**Glycosyltransferase family 2 protein (PP_4939), Pseudomonas putida**

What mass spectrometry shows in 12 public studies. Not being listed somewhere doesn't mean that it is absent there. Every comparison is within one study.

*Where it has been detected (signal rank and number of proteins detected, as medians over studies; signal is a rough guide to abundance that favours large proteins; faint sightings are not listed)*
cultured cells  rank 1100 of 2000 (11 studies, middle half 990 to 1200)

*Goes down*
gacA deletion vs parent strain [engineered Pseudomonas putida KT2440 strain 2162 cells]: 2.3× (n=4)
48 h vs 8 h in deepwell plates [Pseudomonas putida KT2440 engineered strain 2595]: 1.6× (n=3)
48 h vs 8 h in tubes [Pseudomonas putida KT2440 engineered strain 2595]: 1.8× (n=3)
acetate-evolved clone vs parental strain, both grown in 100 mM acetate [genome-reduced Pseudomonas putida KT2440 SEM1.4 cells grown on acetate minimal medium]: quantified only in Parental (n=4)